## Vitamin panel of rumen fluid from roe deer (Capreolus pygargus)

Rumen fluid was squeezed through cheesecloth from the digesta of adult male roe deer killed three hours after a morning meal, after two months on an alfalfa and concentrate total mixed ration. A targeted LC–MS/MS method measured a small set of water-soluble vitamins and related compounds. Ruminants rely largely on their rumen microbes to make B vitamins, so these levels reflect microbial synthesis and use as well as the diet.

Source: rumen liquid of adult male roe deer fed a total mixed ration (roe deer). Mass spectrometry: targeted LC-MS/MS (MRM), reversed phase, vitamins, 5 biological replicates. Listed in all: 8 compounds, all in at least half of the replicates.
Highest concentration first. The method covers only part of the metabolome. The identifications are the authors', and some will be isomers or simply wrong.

  Pantothenic acid
  Pyridoxic acid
  Riboflavin
  Nicotinamide
  Methylmalonic acid
  Biotin
  5-Methyltetrahydrofolic acid
  Ascorbic acid

Pantothenic acid (vitamin B5) is the highest of the eight compounds listed, followed by pyridoxic acid and riboflavin. Pyridoxic acid is a breakdown product of vitamin B6 rather than an active form, and methylmalonic acid is a metabolite linked to vitamin B12-dependent propionate metabolism, not a vitamin itself.